**Os01g0967900, Os01g0967900 protein in Oryza sativa**

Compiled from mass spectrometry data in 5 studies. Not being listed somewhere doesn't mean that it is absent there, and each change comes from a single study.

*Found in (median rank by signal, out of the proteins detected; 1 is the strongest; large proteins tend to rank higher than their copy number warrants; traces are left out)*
• seedling; rank 2500 of 4200 (1 study)
• leaf; rank 4100 of 7500 (3 studies, 1700 to 6600)
• seed; rank 4100 of 6000 (1 study)